**Homo sapiens C6orf62 Uncharacterized protein C6orf62**

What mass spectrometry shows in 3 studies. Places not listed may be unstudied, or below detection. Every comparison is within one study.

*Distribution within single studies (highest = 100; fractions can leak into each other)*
  T47D cells 100, HCC1143 cells 80, HCC38 cells 69, MDA-MB-157 cells 67, down to CAL-51 cells 36

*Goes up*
  TGS1 knockdown vs control shRNA — human acute myeloid leukaemia cells — 1.9x (n=3)
  large cell neuroendocrine carcinoma vs adenocarcinoma — early-stage non-small cell lung cancer tumours — 1.6x (n=10)